== PF3D7_0306500 Cytochrome c oxidase subunit ApiCOX35, putative in Plasmodium falciparum ==

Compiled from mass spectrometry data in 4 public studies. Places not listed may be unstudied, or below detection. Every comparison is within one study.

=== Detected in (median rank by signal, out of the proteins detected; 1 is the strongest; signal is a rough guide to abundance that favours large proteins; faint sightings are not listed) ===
- stage V gametocytes | no. 500 of 2300 (1 study)
- gametocytes | no. 770 of 4300 (1 study)
- cultured cells | no. 1100 of 3800 (2 studies, 540 to 1600)

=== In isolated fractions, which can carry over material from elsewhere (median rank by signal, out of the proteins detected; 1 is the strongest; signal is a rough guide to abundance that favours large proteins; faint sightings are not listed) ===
- gametocytes, 35-45% sucrose fraction | no. 130 of 1700 (1 study)
- gametocytes, 45-60% sucrose fraction | no. 180 of 1700 (1 study)

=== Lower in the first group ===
- GD1 knockout vs wild type, day 5 [Plasmodium falciparum gametocytes in cultured human red blood cells]: 1.7-fold (n=5)